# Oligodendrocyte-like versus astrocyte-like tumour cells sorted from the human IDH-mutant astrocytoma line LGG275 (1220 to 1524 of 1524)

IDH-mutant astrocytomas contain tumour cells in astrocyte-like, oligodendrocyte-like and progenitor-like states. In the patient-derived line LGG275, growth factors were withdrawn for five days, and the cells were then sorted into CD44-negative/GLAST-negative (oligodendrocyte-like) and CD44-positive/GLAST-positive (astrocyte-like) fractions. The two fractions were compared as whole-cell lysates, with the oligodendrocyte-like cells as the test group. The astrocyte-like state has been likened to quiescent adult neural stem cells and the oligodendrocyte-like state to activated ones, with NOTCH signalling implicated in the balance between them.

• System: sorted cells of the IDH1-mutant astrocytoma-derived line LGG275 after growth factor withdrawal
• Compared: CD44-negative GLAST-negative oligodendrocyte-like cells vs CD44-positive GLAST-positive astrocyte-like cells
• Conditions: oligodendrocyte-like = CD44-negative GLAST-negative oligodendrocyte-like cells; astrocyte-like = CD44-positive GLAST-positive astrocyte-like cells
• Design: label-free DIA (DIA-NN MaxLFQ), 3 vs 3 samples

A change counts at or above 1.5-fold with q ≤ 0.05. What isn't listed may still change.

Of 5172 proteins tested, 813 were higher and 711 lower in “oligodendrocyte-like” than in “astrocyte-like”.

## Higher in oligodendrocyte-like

| symbol | name | fold change | replicates agreeing |
| --- | --- | --- | --- |
| NSD2 | Histone-lysine N-methyltransferase NSD2 | 1.6x | 3/3 |
| EHD1 | EH domain-containing protein 1 | 1.6x | 3/3 |
| HNRNPA2B1 | Heterogeneous nuclear ribonucleoproteins A2/B1 | 1.6x | 3/3 |
| RBM22 | Pre-mRNA-splicing factor RBM22 | 1.6x | 3/3 |
| PCIF1 | mRNA (2'-O-methyladenosine-N(6)-)-methyltransferase | 1.6x | 3/3 |
| RBM33 | RNA-binding protein 33 | 1.6x | 3/3 |
| ARHGEF7 | Rho guanine nucleotide exchange factor 7 | 1.6x | 3/3 |
| TBL3 | Transducin beta-like protein 3 | 1.6x | 3/3 |
| PARN | Poly(A)-specific ribonuclease PARN | 1.6x | 3/3 |
| PCNP | PEST proteolytic signal-containing nuclear protein | 1.6x | 3/3 |
| SNRPA1 | U2 small nuclear ribonucleoprotein A' | 1.6x | 3/3 |
| PPP4R2 | Serine/threonine-protein phosphatase 4 regulatory subunit 2 | 1.6x | 3/3 |
| NDRG1 | Protein NDRG1 | 1.6x | 3/3 |
| CPSF7 | Cleavage and polyadenylation specificity factor subunit 7 | 1.6x | 3/3 |
| GNL3 | Guanine nucleotide-binding protein-like 3 | 1.6x | 3/3 |
| PIK3CA | Phosphatidylinositol 4,5-bisphosphate 3-kinase catalytic subunit alpha isoform | 1.6x | 3/3 |
| BRD7 | Bromodomain-containing protein 7 | 1.6x | 3/3 |
| POLDIP3 | Polymerase delta-interacting protein 3 | 1.6x | 3/3 |
| DDX49 | Probable ATP-dependent RNA helicase DDX49 | 1.6x | 3/3 |
| HNRNPDL | Heterogeneous nuclear ribonucleoprotein D-like | 1.6x | 3/3 |
| HNRNPC | Heterogeneous nuclear ribonucleoproteins C1/C2 | 1.6x | 3/3 |
| TAF5 | Transcription initiation factor TFIID subunit 5 | 1.6x | 3/3 |
| RPP40 | Ribonuclease P protein subunit p40 | 1.6x | 3/3 |
| USP39 | Ubiquitin carboxyl-terminal hydrolase 39 | 1.6x | 3/3 |
| SMARCA1 | SWI/SNF-related matrix-associated actin-dependent regulator of chromatin subfamily A member 1 | 1.6x | 3/3 |
| PPP1R14B | Protein phosphatase 1 regulatory subunit 14B | 1.6x | 3/3 |
| EHMT1 | Histone-lysine N-methyltransferase EHMT1 | 1.6x | 3/3 |
| MTA1 | Metastasis-associated protein MTA1 | 1.6x | 3/3 |
| SRSF10 | Serine/arginine-rich splicing factor 10 | 1.6x | 3/3 |
| UTP18 | U3 small nucleolar RNA-associated protein 18 homolog | 1.6x | 3/3 |
| SYNE2 | Nesprin-2 | 1.6x | 3/3 |
| SUGP1 | SURP and G-patch domain-containing protein 1 | 1.6x | 3/3 |
| MED23 | Mediator of RNA polymerase II transcription subunit 23 | 1.6x | 3/3 |
| TRIM28 | Transcription intermediary factor 1-beta | 1.6x | 3/3 |
| PRPF3 | U4/U6 small nuclear ribonucleoprotein Prp3 | 1.6x | 3/3 |
| DDX23 | Probable ATP-dependent RNA helicase DDX23 | 1.6x | 3/3 |
| SEPTIN10 | Septin-10 | 1.6x | 3/3 |
| CCDC59 | Thyroid transcription factor 1-associated protein 26 | 1.6x | 3/3 |
| RUNDC3A | RUN domain-containing protein 3A | 1.6x | 3/3 |
| GATAD2B | Transcriptional repressor p66-beta | 1.6x | 3/3 |
| XPO5 | Exportin-5 | 1.6x | 3/3 |
| SUPT4H1 | Transcription elongation factor SPT4 | 1.6x | 3/3 |
| EWSR1 | RNA-binding protein EWS | 1.6x | 3/3 |
| MBD3 | Methyl-CpG-binding domain protein 3 | 1.6x | 3/3 |
| U2AF1 | Splicing factor U2AF 35 kDa subunit | 1.6x | 3/3 |
| HMG20A | High mobility group protein 20A | 1.6x | 3/3 |
| WDR36 | WD repeat-containing protein 36 | 1.6x | 3/3 |
| TRMT61A | tRNA (adenine(58)-N(1))-methyltransferase catalytic subunit TRMT61A | 1.6x | 3/3 |
| USF2 | Upstream stimulatory factor 2 | 1.6x | 3/3 |
| ZNF830 | Zinc finger protein 830 | 1.6x | 3/3 |
| HNRNPL | Heterogeneous nuclear ribonucleoprotein L | 1.6x | 3/3 |
| ACIN1 | Apoptotic chromatin condensation inducer in the nucleus | 1.6x | 3/3 |
| UTP3 | Something about silencing protein 10 | 1.6x | 3/3 |
| FAM50A | Protein FAM50A | 1.6x | 3/3 |
| TAX1BP1 | Tax1-binding protein 1 | 1.6x | 3/3 |
| HNRNPU | Heterogeneous nuclear ribonucleoprotein U | 1.6x | 3/3 |
| SNRNP200 | U5 small nuclear ribonucleoprotein 200 kDa helicase | 1.6x | 3/3 |
| NOP58 | Nucleolar protein 58 | 1.6x | 3/3 |
| MSH6 | DNA mismatch repair protein Msh6 | 1.6x | 3/3 |
| RRP7A | Ribosomal RNA-processing protein 7 homolog A | 1.6x | 3/3 |
| SNRPB2 | U2 small nuclear ribonucleoprotein B'' | 1.6x | 3/3 |
| CWC22 | Pre-mRNA-splicing factor CWC22 homolog | 1.6x | 3/3 |
| PHF8 | Histone lysine demethylase PHF8 | 1.6x | 3/3 |
| THOC1 | THO complex subunit 1 | 1.6x | 3/3 |
| DKC1 | H/ACA ribonucleoprotein complex subunit DKC1 | 1.6x | 3/3 |
| NPM1 | Nucleophosmin | 1.6x | 3/3 |
| PPP1R10 | Serine/threonine-protein phosphatase 1 regulatory subunit 10 | 1.6x | 3/3 |
| RBBP4 | Histone-binding protein RBBP4 | 1.6x | 3/3 |
| LARP7 | La-related protein 7 | 1.6x | 3/3 |
| RPP30 | Ribonuclease P protein subunit p30 | 1.6x | 3/3 |
| EED | Polycomb protein EED | 1.6x | 3/3 |
| SUZ12 | Polycomb protein SUZ12 | 1.6x | 2/2 |
| IGF2BP3 | Insulin-like growth factor 2 mRNA-binding protein 3 | 1.6x | 3/3 |
| ZNF787 | Zinc finger protein 787 | 1.6x | 3/3 |
| DDX20 | Probable ATP-dependent RNA helicase DDX20 | 1.6x | 3/3 |
| NHEJ1 | Non-homologous end-joining factor 1 | 1.6x | 3/3 |
| MEPCE | 7SK snRNA methylphosphate capping enzyme | 1.6x | 3/3 |
| RCC1 | Regulator of chromosome condensation | 1.6x | 3/3 |
| LEO1 | RNA polymerase-associated protein LEO1 | 1.6x | 3/3 |
| MRTO4 | mRNA turnover protein 4 homolog | 1.6x | 3/3 |
| TAF4 | Transcription initiation factor TFIID subunit 4 | 1.6x | 3/3 |
| RRP1B | Ribosomal RNA processing protein 1 homolog B | 1.6x | 3/3 |
| COQ8A | Atypical kinase COQ8A, mitochondrial | 1.6x | 3/3 |
| ENGASE | Cytosolic endo-beta-N-acetylglucosaminidase | 1.6x | 3/3 |
| RBM26 | RNA-binding protein 26 | 1.6x | 3/3 |
| BOD1L1 | Biorientation of chromosomes in cell division protein 1-like 1 | 1.6x | 3/3 |
| ANP32A | Acidic leucine-rich nuclear phosphoprotein 32 family member A | 1.6x | 3/3 |
| INTS4 | Integrator complex subunit 4 | 1.6x | 3/3 |
| SF3B6 | Splicing factor 3B subunit 6 | 1.6x | 3/3 |
| DHX38 | Pre-mRNA-splicing factor ATP-dependent RNA helicase PRP16 | 1.6x | 3/3 |
| CISD2 | CDGSH iron-sulfur domain-containing protein 2 | 1.6x | 3/3 |
| AIF1L | Allograft inflammatory factor 1-like | 1.6x | 3/3 |
| ADNP | Activity-dependent neuroprotector homeobox protein | 1.6x | 3/3 |
| CNBP | CCHC-type zinc finger nucleic acid binding protein | 1.6x | 3/3 |
| UTP15 | U3 small nucleolar RNA-associated protein 15 homolog | 1.6x | 3/3 |
| NDUFA13 | NADH dehydrogenase [ubiquinone] 1 alpha subcomplex subunit 13 | 1.6x | 3/3 |
| WRNIP1 | ATPase WRNIP1 | 1.6x | 3/3 |
| DHX9 | ATP-dependent RNA helicase A | 1.6x | 3/3 |
| PPP1R8 | Nuclear inhibitor of protein phosphatase 1 | 1.6x | 3/3 |
| DNAJC8 | DnaJ homolog subfamily C member 8 | 1.6x | 3/3 |
| SNRPD3 | Small nuclear ribonucleoprotein Sm D3 | 1.6x | 3/3 |
| ASF1A | Histone chaperone ASF1A | 1.6x | 3/3 |
| PHF23 | PHD finger protein 23 | 1.6x | 3/3 |
| MED24 | Mediator of RNA polymerase II transcription subunit 24 | 1.6x | 3/3 |
| NOL7 | U3 small nucleolar RNA-associated protein NOL7 | 1.6x | 3/3 |
| POGZ | Pogo transposable element with ZNF domain | 1.6x | 3/3 |
| FMR1 | Fragile X messenger ribonucleoprotein 1 | 1.6x | 3/3 |
| SUPT5H | Transcription elongation factor SPT5 | 1.6x | 3/3 |
| MPLKIP | M-phase-specific PLK1-interacting protein | 1.6x | 3/3 |
| CLP1 | Polyribonucleotide 5'-hydroxyl-kinase Clp1 | 1.6x | 3/3 |
| CMTR1 | Cap-specific mRNA (nucleoside-2'-O-)-methyltransferase 1 | 1.6x | 3/3 |
| GTF3C1 | General transcription factor 3C polypeptide 1 | 1.6x | 3/3 |
| CFDP1 | Craniofacial development protein 1 | 1.6x | 3/3 |
| TAF9B | Transcription initiation factor TFIID subunit 9B | 1.6x | 3/3 |
| DDX52 | Probable ATP-dependent RNA helicase DDX52 | 1.6x | 3/3 |
| POLR2E | DNA-directed RNA polymerases I, II, and III subunit RPABC1 | 1.6x | 3/3 |
| C19orf47 | Uncharacterized protein C19orf47 | 1.6x | 3/3 |
| NDUFS7 | NADH dehydrogenase [ubiquinone] iron-sulfur protein 7, mitochondrial | 1.6x | 3/3 |
| CDC27 | Cell division cycle protein 27 homolog | 1.6x | 3/3 |
| MACROH2A1 | Core histone macro-H2A.1 | 1.6x | 3/3 |
| PHYKPL | 5-phosphohydroxy-L-lysine phospho-lyase | 1.6x | 3/3 |
| LENG8 | Leukocyte receptor cluster member 8 | 1.6x | 3/3 |
| NOL6 | Nucleolar protein 6 | 1.6x | 3/3 |
| INTS11 | Integrator complex subunit 11 | 1.6x | 3/3 |
| RBM15 | RNA-binding protein 15 | 1.6x | 3/3 |
| ATP6V0A2 | V-type proton ATPase 116 kDa subunit a 2 | 1.6x | 3/3 |
| TAF6 | Transcription initiation factor TFIID subunit 6 | 1.6x | 3/3 |
| PRPF6 | Pre-mRNA-processing factor 6 | 1.6x | 3/3 |
| SLC37A3 | Sugar phosphate exchanger 3 | 1.6x | 3/3 |
| YLPM1 | YLP motif-containing protein 1 | 1.6x | 3/3 |
| NAT10 | RNA cytidine acetyltransferase | 1.6x | 3/3 |
| HDGFL2 | Hepatoma-derived growth factor-related protein 2 | 1.6x | 3/3 |
| RFC1 | Replication factor C subunit 1 | 1.6x | 3/3 |
| AQR | RNA helicase aquarius | 1.6x | 3/3 |
| EHMT2 | Histone-lysine N-methyltransferase EHMT2 | 1.6x | 3/3 |
| CHMP1B | Charged multivesicular body protein 1b | 1.6x | 3/3 |
| AATF | Protein AATF | 1.6x | 3/3 |
| CCAR1 | Cell division cycle and apoptosis regulator protein 1 | 1.6x | 3/3 |
| PUM3 | Pumilio homolog 3 | 1.6x | 3/3 |
| NDUFA7 | NADH dehydrogenase [ubiquinone] 1 alpha subcomplex subunit 7 | 1.6x | 3/3 |
| MED17 | Mediator of RNA polymerase II transcription subunit 17 | 1.6x | 3/3 |
| DERPC | Decreased expression in renal and prostate cancer protein | 1.6x | 3/3 |
| PRPF8 | Pre-mRNA-processing-splicing factor 8 | 1.6x | 3/3 |
| CPSF1 | Cleavage and polyadenylation specificity factor subunit 1 | 1.6x | 3/3 |
| MAT2B | Methionine adenosyltransferase 2 subunit beta | 1.6x | 3/3 |
| DCUN1D5 | DCN1-like protein 5 | 1.5x | 3/3 |
| NEK7 | Serine/threonine-protein kinase Nek7 | 1.5x | 3/3 |
| GTF3C2 | General transcription factor 3C polypeptide 2 | 1.5x | 3/3 |
| BPTF | Nucleosome-remodeling factor subunit BPTF | 1.5x | 3/3 |
| RBM12B | RNA-binding protein 12B | 1.5x | 3/3 |
| CFAP20 | Cilia- and flagella-associated protein 20 | 1.5x | 3/3 |
| ZNF24 | Zinc finger protein 24 | 1.5x | 3/3 |
| SNW1 | SNW domain-containing protein 1 | 1.5x | 3/3 |
| PABPN1 | Polyadenylate-binding protein 2 | 1.5x | 3/3 |
| SF3A2 | Splicing factor 3A subunit 2 | 1.5x | 3/3 |
| CACTIN | Splicing factor Cactin | 1.5x | 3/3 |
| THAP11 | THAP domain-containing protein 11 | 1.5x | 3/3 |
| ILF2 | Interleukin enhancer-binding factor 2 | 1.5x | 3/3 |
| WAPL | Wings apart-like protein homolog | 1.5x | 3/3 |
| NFIB | Nuclear factor 1 B-type | 1.5x | 3/3 |
| SF3A3 | Splicing factor 3A subunit 3 | 1.5x | 3/3 |
| TOP2B | DNA topoisomerase 2-beta | 1.5x | 3/3 |
| GTF3C5 | General transcription factor 3C polypeptide 5 | 1.5x | 3/3 |
| PNO1 | RNA-binding protein PNO1 | 1.5x | 3/3 |
| ZNF629 | Zinc finger protein 629 | 1.5x | 3/3 |
| SLC2A13 | Proton myo-inositol cotransporter | 1.5x | 3/3 |
| CDC73 | Parafibromin | 1.5x | 3/3 |
| NOC4L | Nucleolar complex protein 4 homolog | 1.5x | 3/3 |
| RIF1 | Telomere-associated protein RIF1 | 1.5x | 3/3 |
| NBN | Nibrin | 1.5x | 3/3 |
| DCX | Neuronal migration protein doublecortin | 1.5x | 3/3 |
| FAM133B | Protein FAM133B | 1.5x | 3/3 |
| DNTTIP2 | Deoxynucleotidyltransferase terminal-interacting protein 2 | 1.5x | 3/3 |
| PNN | Pinin | 1.5x | 3/3 |
| CEP170 | Centrosomal protein of 170 kDa | 1.5x | 3/3 |
| KAT7 | Histone acetyltransferase KAT7 | 1.5x | 3/3 |
| PTBP3 | Polypyrimidine tract-binding protein 3 | 1.5x | 3/3 |
| URB2 | Unhealthy ribosome biogenesis protein 2 homolog | 1.5x | 3/3 |
| PRCC | Proline-rich protein PRCC | 1.5x | 3/3 |
| WDR82 | WD repeat-containing protein 82 | 1.5x | 3/3 |
| PQBP1 | Polyglutamine-binding protein 1 | 1.5x | 3/3 |
| HNRNPR | Heterogeneous nuclear ribonucleoprotein R | 1.5x | 3/3 |
| RPS27A | Ubiquitin-ribosomal protein eS31 fusion protein | 1.5x | 3/3 |
| TEAD1 | Transcriptional enhancer factor TEF-1 | 1.5x | 3/3 |
| ZNF451 | E3 SUMO-protein ligase ZNF451 | 1.5x | 3/3 |
| DDX24 | ATP-dependent RNA helicase DDX24 | 1.5x | 3/3 |
| CAMSAP1 | Calmodulin-regulated spectrin-associated protein 1 | 1.5x | 3/3 |
| DDX27 | Probable ATP-dependent RNA helicase DDX27 | 1.5x | 3/3 |
| PRPF4 | U4/U6 small nuclear ribonucleoprotein Prp4 | 1.5x | 3/3 |
| UTP6 | U3 small nucleolar RNA-associated protein 6 homolog | 1.5x | 3/3 |
| MTA3 | Metastasis-associated protein MTA3 | 1.5x | 3/3 |
| KDM3B | Lysine-specific demethylase 3B | 1.5x | 3/3 |
| NOP56 | Nucleolar protein 56 | 1.5x | 3/3 |
| SF3B1 | Splicing factor 3B subunit 1 | 1.5x | 3/3 |
| GPKOW | G-patch domain and KOW motifs-containing protein | 1.5x | 3/3 |
| SNRPC | U1 small nuclear ribonucleoprotein C | 1.5x | 3/3 |
| TSR1 | Pre-rRNA-processing protein TSR1 homolog | 1.5x | 3/3 |
| MNAT1 | CDK-activating kinase assembly factor MAT1 | 1.5x | 3/3 |
| NOL4L | Nucleolar protein 4-like | 1.5x | 3/3 |
| SNRPB | Small nuclear ribonucleoprotein-associated proteins B and B' | 1.5x | 3/3 |
| SLU7 | Pre-mRNA-splicing factor SLU7 | 1.5x | 3/3 |
| SMU1 | WD40 repeat-containing protein SMU1 | 1.5x | 3/3 |
| ZNF608 | Zinc finger protein 608 | 1.5x | 2/2 |
| RING1 | E3 ubiquitin-protein ligase RING1 | 1.5x | 3/3 |
| ZNF512 | Zinc finger protein 512 | 1.5x | 3/3 |
| CASTOR2 | Cytosolic arginine sensor for mTORC1 subunit 2 | 1.5x | 3/3 |
| PRKDC | DNA-dependent protein kinase catalytic subunit | 1.5x | 3/3 |
| PCF11 | Pre-mRNA cleavage complex 2 protein Pcf11 | 1.5x | 3/3 |
| SNRPE | Small nuclear ribonucleoprotein E | 1.5x | 3/3 |
| SRGAP1 | SLIT-ROBO Rho GTPase-activating protein 1 | 1.5x | 3/3 |
| U2SURP | U2 snRNP-associated SURP motif-containing protein | 1.5x | 3/3 |
| POP1 | Ribonucleases P/MRP protein subunit POP1 | 1.5x | 3/3 |
| RRP15 | RRP15-like protein | 1.5x | 3/3 |
| ZMAT2 | Zinc finger matrin-type protein 2 | 1.5x | 3/3 |
| POLR2A | DNA-directed RNA polymerase II subunit RPB1 | 1.5x | 3/3 |
| BCAS2 | Pre-mRNA-splicing factor SPF27 | 1.5x | 3/3 |
| SCAF1 | Splicing factor, arginine/serine-rich 19 | 1.5x | 3/3 |
| PLRG1 | Pleiotropic regulator 1 | 1.5x | 3/3 |
| CLASRP | CLK4-associating serine/arginine rich protein | 1.5x | 3/3 |
| C19orf53 | Leydig cell tumor 10 kDa protein homolog | 1.5x | 3/3 |
| SNRNP40 | U5 small nuclear ribonucleoprotein 40 kDa protein | 1.5x | 3/3 |
| HSF1 | Heat shock factor protein 1 | 1.5x | 3/3 |
| SAFB | Scaffold attachment factor B1 | 1.5x | 3/3 |
| AKAP8 | A-kinase anchor protein 8 | 1.5x | 3/3 |
| MLH1 | DNA mismatch repair protein Mlh1 | 1.5x | 3/3 |
| POLR2H | DNA-directed RNA polymerases I, II, and III subunit RPABC3 | 1.5x | 3/3 |
| BRMS1L | Breast cancer metastasis-suppressor 1-like protein | 1.5x | 3/3 |
| SMC2 | Structural maintenance of chromosomes protein 2 | 1.5x | 3/3 |
| PPIH | Peptidyl-prolyl cis-trans isomerase H | 1.5x | 3/3 |
| RBMX | RNA-binding motif protein, X chromosome | 1.5x | 3/3 |
| IRF2BP1 | Interferon regulatory factor 2-binding protein 1 | 1.5x | 3/3 |
| RCN2 | Reticulocalbin-2 | 1.5x | 3/3 |
| NRM | Nurim | 1.5x | 3/3 |
| ZC3H11A | Zinc finger CCCH domain-containing protein 11A | 1.5x | 3/3 |
| TRIM24 | Transcription intermediary factor 1-alpha | 1.5x | 3/3 |
| CDK9 | Cyclin-dependent kinase 9 | 1.5x | 3/3 |
| SAMD1 | Sterile alpha motif domain-containing protein 1 | 1.5x | 3/3 |
| ZNF22 | Zinc finger protein 22 | 1.5x | 3/3 |

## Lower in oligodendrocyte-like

| gene | protein | fold change | replicates agreeing |
| --- | --- | --- | --- |
| CDK14 | Cyclin-dependent kinase 14 | 1.6x | 2/2 |
| PCCB | Propionyl-CoA carboxylase beta chain, mitochondrial | 1.6x | 3/3 |
| ERP29 | Endoplasmic reticulum resident protein 29 | 1.6x | 3/3 |
| LRRC8A | Volume-regulated anion channel subunit LRRC8A | 1.6x | 3/3 |
| ARPC1B | Actin-related protein 2/3 complex subunit 1B | 1.6x | 3/3 |
| PRAF2 | PRA1 family protein 2 | 1.6x | 3/3 |
| SPTAN1 | Spectrin alpha chain, non-erythrocytic 1 | 1.6x | 3/3 |
| UBAC1 | Ubiquitin-associated domain-containing protein 1 | 1.6x | 2/2 |
| SEC14L2 | SEC14-like protein 2 | 1.6x | 3/3 |
| GOLGA7 | Golgin subfamily A member 7 | 1.6x | 3/3 |
| RAB3GAP2 | Rab3 GTPase-activating protein non-catalytic subunit | 1.6x | 3/3 |
| ADCY8 | Adenylate cyclase type 8 | 1.6x | 2/2 |
| TKT | Transketolase | 1.6x | 3/3 |
| TARS3 | Threonine--tRNA ligase 2, cytoplasmic | 1.6x | 3/3 |
| DSTN | Destrin | 1.6x | 3/3 |
| NFS1 | Cysteine desulfurase | 1.6x | 3/3 |
| VANGL2 | Vang-like protein 2 | 1.6x | 3/3 |
| CYP51A1 | Lanosterol 14-alpha demethylase | 1.6x | 3/3 |
| TAP1 | Antigen peptide transporter 1 | 1.6x | 3/3 |
| GSTT2B | Glutathione S-transferase theta-2B | 1.6x | 3/3 |
| LRSAM1 | E3 ubiquitin-protein ligase LRSAM1 | 1.5x | 3/3 |
| CD63 | CD63 antigen | 1.5x | 3/3 |
| THEM6 | Protein THEM6 | 1.5x | 3/3 |
| IMPACT | Protein IMPACT | 1.5x | 3/3 |
| RAB10 | Ras-related protein Rab-10 | 1.5x | 3/3 |
| TEX264 | Testis-expressed protein 264 | 1.5x | 3/3 |
| LGALS3BP | Galectin-3-binding protein | 1.5x | 3/3 |
| MAP4 | Microtubule-associated protein 4 | 1.5x | 3/3 |
| MIPEP | Mitochondrial intermediate peptidase | 1.5x | 3/3 |
| HERC1 | Probable E3 ubiquitin-protein ligase HERC1 | 1.5x | 2/2 |
| WDR1 | WD repeat-containing protein 1 | 1.5x | 3/3 |
| LACTB | Serine beta-lactamase-like protein LACTB, mitochondrial | 1.5x | 3/3 |
| PANK2 | Pantothenate kinase 2, mitochondrial | 1.5x | 2/2 |
| NACAD | NAC-alpha domain-containing protein 1 | 1.5x | 3/3 |
| WARS1 | Tryptophan--tRNA ligase, cytoplasmic | 1.5x | 3/3 |
| SLC7A5 | Large neutral amino acids transporter small subunit 1 | 1.5x | 3/3 |
| ABHD6 | Monoacylglycerol lipase ABHD6 | 1.5x | 3/3 |
| FECH | Ferrochelatase, mitochondrial | 1.5x | 3/3 |
| GOLM1 | Golgi membrane protein 1 | 1.5x | 3/3 |
| USE1 | Vesicle transport protein USE1 | 1.5x | 3/3 |
| JAM2 | Junctional adhesion molecule B | 1.5x | 3/3 |
| PCCA | Propionyl-CoA carboxylase alpha chain, mitochondrial | 1.5x | 3/3 |
| DDAH1 | N(G),N(G)-dimethylarginine dimethylaminohydrolase 1 | 1.5x | 3/3 |
| GMPPA | Mannose-1-phosphate guanylyltransferase regulatory subunit alpha | 1.5x | 3/3 |
| TRIM25 | E3 ubiquitin/ISG15 ligase TRIM25 | 1.5x | 3/3 |
| ERLEC1 | Endoplasmic reticulum lectin 1 | 1.5x | 3/3 |
| TBC1D10B | TBC1 domain family member 10B | 1.5x | 3/3 |
| NQO1 | NAD(P)H dehydrogenase [quinone] 1 | 1.5x | 3/3 |
| CAPNS1 | Calpain small subunit 1 | 1.5x | 3/3 |
| CBLB | E3 ubiquitin-protein ligase CBL-B | 1.5x | 3/3 |
| UBAC2 | Ubiquitin-associated domain-containing protein 2 | 1.5x | 3/3 |
| DNPEP | Aspartyl aminopeptidase | 1.5x | 3/3 |
| PLCB3 | 1-phosphatidylinositol 4,5-bisphosphate phosphodiesterase beta-3 | 1.5x | 3/3 |
| LSS | Lanosterol synthase | 1.5x | 3/3 |
| ATP5MJ | ATP synthase F(0) complex subunit j, mitochondrial | 1.5x | 3/3 |
| ISCU | Iron-sulfur cluster assembly enzyme ISCU | 1.5x | 3/3 |
| LAMB2 | Laminin subunit beta-2 | 1.5x | 3/3 |
| SH3PXD2B | SH3 and PX domain-containing protein 2B | 1.5x | 3/3 |
| NBAS | NBAS subunit of NRZ tethering complex | 1.5x | 3/3 |
| CYB5R3 | NADH-cytochrome b5 reductase 3 | 1.5x | 3/3 |
| LZTFL1 | Leucine zipper transcription factor-like protein 1 | 1.5x | 3/3 |
| SLC39A11 | Zinc transporter ZIP11 | 1.5x | 3/3 |
| EPHB1 | Ephrin type-B receptor 1 | 1.5x | 3/3 |
| TST | Thiosulfate sulfurtransferase | 1.5x | 3/3 |
| ROCK2 | Rho-associated protein kinase 2 | 1.5x | 3/3 |
| CASP3 | Caspase-3 | 1.5x | 3/3 |
| PPP2R5A | Serine/threonine-protein phosphatase 2A 56 kDa regulatory subunit alpha isoform | 1.5x | 3/3 |